Title: ALDH7B2 (Aldedh domain-containing protein), Glycine max [I1MHG6]

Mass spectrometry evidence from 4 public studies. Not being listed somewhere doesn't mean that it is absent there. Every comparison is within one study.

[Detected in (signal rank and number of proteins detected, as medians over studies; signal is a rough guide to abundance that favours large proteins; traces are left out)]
root | rank 45 of 5500 (1 study)
seed | rank 610 of 3500 (1 study)
radicle | rank 780 of 3100 (1 study)
alternative protein food | rank 1300 of 4300 (1 study)